**Phosphorylation sites in a Staphylococcus aureus stp phosphatase deletion mutant versus wild type under acid stress**

Stp is the sole eukaryote-like Ser/Thr phosphatase of Staphylococcus aureus and counteracts the kinase PknB. Phosphopeptides from a mutant lacking stp and from wild type, both held for three days in DMEM at pH 5.5, were enriched on Fe-NTA and quantified by label-free mass spectrometry. The study proposes that unchecked phosphorylation of translation machinery contributes to the mutant's quiescence and antibiotic persistence.

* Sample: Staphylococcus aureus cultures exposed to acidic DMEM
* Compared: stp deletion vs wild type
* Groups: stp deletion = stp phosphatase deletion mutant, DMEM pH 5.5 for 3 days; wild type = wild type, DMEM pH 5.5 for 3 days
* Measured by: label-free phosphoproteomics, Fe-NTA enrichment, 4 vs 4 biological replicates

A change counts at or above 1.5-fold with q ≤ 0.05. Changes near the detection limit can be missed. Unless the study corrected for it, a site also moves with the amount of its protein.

Of 434 phosphorylation sites tested, 68 were higher and 81 lower in “stp deletion” than in “wild type”.

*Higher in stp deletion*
symbol	residue	accession	protein	fold
accD	T239	Q2FXM6	Acetyl-coenzyme A carboxylase carboxyl transferase subunit beta	240-fold
accD	T250	Q2FXM6	Acetyl-coenzyme A carboxylase carboxyl transferase subunit beta	130-fold
SAOUHSC_02152	T280	Q2FWW9	ABC transporter, ATP-binding protein, putative	98-fold
SAOUHSC_01027	T8	Q2FZH7	DUF697 domain-containing protein	98-fold
SAOUHSC_01730	T52	Q2FXV1	UPF0337 protein SAOUHSC_01730	89-fold
ftsZ	T333	Q2FZ89	Cell division protein FtsZ	67-fold
SAOUHSC_02390	T330	Q2FWA8	Lytic regulatory protein, putative	65-fold
SAOUHSC_00690	T55	Q2G0B5	Uncharacterized protein	62-fold
SAOUHSC_01855	T151	Q2G247	UPF0478 protein SAOUHSC_01855	59-fold
rplS	T11	Q2FZ42	Large ribosomal subunit protein bL19	46-fold
SAOUHSC_01819	T157	Q2FXL6	Putative universal stress protein SAOUHSC_01819	39-fold
rpsC	T176	Q2FW12	Small ribosomal subunit protein uS3	36-fold
yidC	T281	Q2FWG4	Membrane protein insertase YidC	36-fold
fusA	T43	Q2G0N1	Elongation factor G	36-fold
mntH	T8	Q2G2G3	Divalent metal cation transporter MntH	34-fold
rpsP	T70	Q2FZ45	Small ribosomal subunit protein bS16	28-fold
SAOUHSC_01187	T230	Q2FZ64	Non-specific serine/threonine protein kinase	27-fold
SAOUHSC_02390	T331	Q2FWA8	Lytic regulatory protein, putative	24-fold
ftsZ	S338	Q2FZ89	Cell division protein FtsZ	21-fold
rplA	T217	Q2G0P0	Large ribosomal subunit protein uL1	19-fold
rpsL	T3	P0A0H0	Small ribosomal subunit protein uS12	18-fold
SAOUHSC_01058	T559	Q2G1Y6	GTP-binding protein TypA, putative	16-fold
SAOUHSC_01187	T288	Q2FZ64	Non-specific serine/threonine protein kinase	12-fold
SAOUHSC_00845	T22	Q2FZY9	UPF0337 protein SAOUHSC_00845	11-fold
gpsB	T21	Q2FYI5	Cell cycle protein GpsB	11-fold
tig	T400	Q2FXQ6	Trigger factor	7.7-fold
SAOUHSC_01187	S162	Q2FZ64	Non-specific serine/threonine protein kinase	7.6-fold
SAOUHSC_01855	T92	Q2G247	UPF0478 protein SAOUHSC_01855	7.6-fold
asp23	T43	Q2FW66	Alkaline shock protein 23	7.3-fold
SAOUHSC_01969	T38	Q2G2T0	YtxH domain-containing protein	6.7-fold
groES	T27	Q2FWN3	Co-chaperonin GroES	6.3-fold
tuf	T34	Q2G0N0	Elongation factor Tu	6.1-fold
SAOUHSC_01050	S306	Q2G2G6	DUF4064 domain-containing protein	5.5-fold
ftsZ	T177	Q2FZ89	Cell division protein FtsZ	5.1-fold
ftsZ	S176	Q2FZ89	Cell division protein FtsZ	4.5-fold
asp23	T16	Q2FW66	Alkaline shock protein 23	4.1-fold
SAOUHSC_01187	T161	Q2FZ64	Non-specific serine/threonine protein kinase	3.7-fold
SAOUHSC_01869	T125	Q2FXH8	YtxH domain-containing protein	3.6-fold
guaB	T308	Q2G0Y7	Inosine-5'-monophosphate dehydrogenase	3.6-fold
SAOUHSC_01214	T148	Q2FZ39	Ribosome biogenesis GTPase A	3.5-fold
SAOUHSC_00845	S5	Q2FZY9	UPF0337 protein SAOUHSC_00845	3.4-fold
SAOUHSC_01819	S47	Q2FXL6	Putative universal stress protein SAOUHSC_01819	3.4-fold
rplC	S161	Q2FW06	Large ribosomal subunit protein uL3	3.3-fold
udk	T56	Q2FXW6	Uridine kinase	3.2-fold
SAOUHSC_02681	Y886	Q2FVM1	Nitrate reductase (quinone)	3.1-fold
rplK	T131	P0A0F4	Large ribosomal subunit protein uL11	3-fold
tdcB	S341	Q2FYJ3	L-threonine dehydratase catabolic TdcB	2.9-fold
SAOUHSC_00742	Y3	Q2G078	Ribonucleoside-diphosphate reductase	2.6-fold
SAOUHSC_01493	T364	Q2FYF9	30S ribosomal protein S1	2.6-fold
hpf	T12	Q2G055	Ribosome hibernation promotion factor	2.6-fold
pflB	S645	Q2G1D8	Formate acetyltransferase	2.5-fold
fusA	S48	Q2G0N1	Elongation factor G	2.4-fold
acpP	S74	Q2FZ51	Acyl carrier protein	2.3-fold
gpsB	T75	Q2FYI5	Cell cycle protein GpsB	2.3-fold
pyrR	S80	Q2FZ77	Bifunctional protein PyrR	2.3-fold
SAOUHSC_00834	S6	Q2G000	Thioredoxin, putative	2.2-fold
SAOUHSC_01855	S103	Q2G247	UPF0478 protein SAOUHSC_01855	2.1-fold
tig	T404	Q2FXQ6	Trigger factor	2-fold
rpsM	S84	Q2FW30	Small ribosomal subunit protein uS13	1.9-fold
guaB	T309	Q2G0Y7	Inosine-5'-monophosphate dehydrogenase	1.9-fold
secY	S256	O08387	Protein translocase subunit SecY	1.9-fold
rplB	S32	P60430	Large ribosomal subunit protein uL2	1.7-fold
rplE	S23	Q2FW18	Large ribosomal subunit protein uL5	1.7-fold
SAOUHSC_00115	Y225	Q2G1K7	Non-specific protein-tyrosine kinase	1.7-fold
tuf	T62	Q2G0N0	Elongation factor Tu	1.7-fold
groES	S29	Q2FWN3	Co-chaperonin GroES	1.6-fold
SAOUHSC_01874	S16	Q2FXH3	Rhodanese domain-containing protein	1.5-fold
thrS	T485	Q2FXP7	Threonine--tRNA ligase	1.5-fold

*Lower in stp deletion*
gene	residue	accession	protein	fold
SAOUHSC_00326	T11	Q2G130	Deferrochelatase/peroxidase	5.8-fold
dnaK	S273	Q2FXZ2	Chaperone protein DnaK	5.5-fold
SAOUHSC_01855	Y157	Q2G247	UPF0478 protein SAOUHSC_01855	4.5-fold
ychF	S81	Q2G115	Ribosome-binding ATPase YchF	4.4-fold
glyA	Y51	Q2FWE5	Serine hydroxymethyltransferase	3.7-fold
SAOUHSC_02577	S89	Q2FVW4	Putative 2-hydroxyacid dehydrogenase SAOUHSC_02577	3.7-fold
qoxC	S2	Q2FZK1	Probable quinol oxidase subunit 3	3.6-fold
pyk	T348	Q2FXM9	Pyruvate kinase	3.6-fold
asp23	Y12	Q2FW66	Alkaline shock protein 23	3.5-fold
SAOUHSC_02033	T53	Q2FX65	Phage tape measure protein	3.3-fold
rnr	S174	Q2G024	Ribonuclease R	3.1-fold
SAOUHSC_01029	T189	Q2FZH5	Phosphoenolpyruvate-protein phosphotransferase	2.9-fold
folD	S190	Q2FZJ6	Bifunctional protein FolD	2.9-fold
dnaK	S66	Q2FXZ2	Chaperone protein DnaK	2.6-fold
SAOUHSC_01158	T4	Q2FZ83	DivIVA domain-containing protein	2.5-fold
thrS	S188	Q2FXP7	Threonine--tRNA ligase	2.5-fold
ftsA	S140	O07325	Cell division protein FtsA	2.5-fold
mnmG	Y547	Q2FUQ3	tRNA uridine 5-carboxymethylaminomethyl modification enzyme MnmG	2.5-fold
rnj1	S358	Q2FZG9	Ribonuclease J 1	2.5-fold
SAOUHSC_00555	S111	Q2G0K5	Hydrolase, haloacid dehalogenase-like	2.4-fold
dnaK	S33	Q2FXZ2	Chaperone protein DnaK	2.4-fold
rplS	S68	Q2FZ42	Large ribosomal subunit protein bL19	2.3-fold
fusA	S488	Q2G0N1	Elongation factor G	2.2-fold
rplY	Y32	Q2G0S0	50S ribosomal protein L25	2.2-fold
SAOUHSC_00538	S123	Q2G0M2	Haloacid dehalogenase-like hydrolase, putative	2.2-fold
SAOUHSC_01867	Y163	Q2FXI0	D-alanine aminotransferase	2.2-fold
sarA	S106	Q2G2U9	Transcriptional regulator SarA	2.2-fold
SAOUHSC_01987	S162	Q2FX90	Glucosamine-6-phosphate isomerase	2.2-fold
SAOUHSC_01814	S120	Q2FXM1	Usp domain-containing protein	2.1-fold
SAOUHSC_01199	T2	Q2FZ53	3-oxoacyl-[acyl-carrier-protein] reductase	2.1-fold
SAOUHSC_00708	S219	Q2G239	Fructose specific permease, putative	2.1-fold
truB	Y120	Q2G2Q3	tRNA pseudouridine synthase B	2.1-fold
SAOUHSC_00742	T174	Q2G078	Ribonucleoside-diphosphate reductase	2.1-fold
rplY	Y34	Q2G0S0	50S ribosomal protein L25	2-fold
spoVG	S66	Q2G0S5	Putative septation protein SpoVG	2-fold
fusA	S6	Q2G0N1	Elongation factor G	2-fold
SAOUHSC_01490	T4	Q2FYG2	DNA-binding protein HU, putative	1.9-fold
rpsL	S118	P0A0H0	Small ribosomal subunit protein uS12	1.9-fold
recA	S44	Q2FZ09	Protein RecA	1.9-fold
menD	S33	Q2FZL7	2-succinyl-5-enolpyruvyl-6-hydroxy-3-cyclohexene-1-carboxylate synthase	1.8-fold
leuS	S232	Q2FXH2	Leucine--tRNA ligase	1.8-fold
leuS	T246 and/or T247	Q2FXH2	Leucine--tRNA ligase	1.8-fold
leuS	S581	Q2FXH2	Leucine--tRNA ligase	1.8-fold
proS	T248	Q2G1Z4	Proline--tRNA ligase	1.8-fold
adh	T237	Q2G0G1	Alcohol dehydrogenase	1.7-fold
rplO	S42	P0A0F8	Large ribosomal subunit protein uL15	1.7-fold
fusA	Y321	Q2G0N1	Elongation factor G	1.7-fold
SAOUHSC_01043	S93	Q2G2A3	Dihydrolipoyl dehydrogenase	1.7-fold
rplA	S72	Q2G0P0	Large ribosomal subunit protein uL1	1.7-fold
SAOUHSC_01193	S358	Q2FZ58	Uncharacterized protein SAOUHSC_01193	1.7-fold
pflB	T381	Q2G1D8	Formate acetyltransferase	1.6-fold
tuf	S313	Q2G0N0	Elongation factor Tu	1.6-fold

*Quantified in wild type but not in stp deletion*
symbol	site	protein_id	protein	replicates_detected
smc	Y478	Q2FZ49	Chromosome partition protein Smc	4/4
addB	Y116	Q2FZT6	ATP-dependent helicase/deoxyribonuclease subunit B	4/4
rplS	T38	Q2FZ42	Large ribosomal subunit protein bL19	4/4
SAOUHSC_01064	S503	Q2G2C1	Pyruvate carboxylase	4/4
ctsR	S40	Q2G0P8	Transcriptional regulator CtsR	4/4
SAOUHSC_02357	Y182	Q2FWE2	Threonylcarbamoyl-AMP synthase	4/4
rplS	S13	Q2FZ42	Large ribosomal subunit protein bL19	4/4
dnaK	T387	Q2FXZ2	Chaperone protein DnaK	4/4
SAOUHSC_02067	Y151	Q2FUP7	Bacteriophage L54a, DnaB-like helicase family protein	4/4
clpB	S856	Q2FZS8	Chaperone protein ClpB	4/4
rplS	T2	Q2FZ42	Large ribosomal subunit protein bL19	4/4
ftsZ	S375	Q2FZ89	Cell division protein FtsZ	4/4
ahpC	S148	P0A0B7	Alkyl hydroperoxide reductase C	4/4
purC	S97	Q2FZJ3	Phosphoribosylaminoimidazole-succinocarboxamide synthase	4/4
SAOUHSC_02471	Y272	Q2FW46	Uncharacterized protein	4/4
SAOUHSC_01810	S216	Q2FXM5	Malate dehydrogenase (oxaloacetate-decarboxylating)	4/4
deoD	T5	Q2FWB8	Purine nucleoside phosphorylase DeoD-type	4/4
SAOUHSC_01801	T94	Q2FXN4	Isocitrate dehydrogenase	4/4
SAOUHSC_02150	S105	Q2FWX1	Thioredoxin family protein	4/4
obg	Y188	Q2FXT1	GTPase Obg	4/4
clpB	S326	Q2FZS8	Chaperone protein ClpB	4/4
pdhA	S213	Q2FZG4	Pyruvate dehydrogenase E1 component subunit alpha	4/4
SAOUHSC_00574	S55	Q2G0J0	Phosphate acetyltransferase	4/4
glpK	S328	Q2FYZ5	Glycerol kinase	4/4
SAOUHSC_01392	S277	Q2FYP2	ABC transporter, ATP-binding protein, putative	4/4
groEL	T385	Q2FWN4	Chaperonin GroEL	4/4
rot	Y99	Q9RFJ6	HTH-type transcriptional regulator rot	4/4
pgk	S67	Q2G031	Phosphoglycerate kinase	4/4
rplC	Y68	Q2FW06	Large ribosomal subunit protein uL3	4/4

Sites that increase are mostly threonines. They sit on ribosomal proteins (bL19, uS3, bS16, uL1, uS12), elongation factor G (T43), FtsZ, GpsB, TypA, acetyl-CoA carboxylase subunit AccD and the kinase SAOUHSC_01187 itself. The very large folds reflect sites that are barely detectable in wild type. Site intensities are not corrected for protein abundance, and the kinase protein is itself raised in this mutant.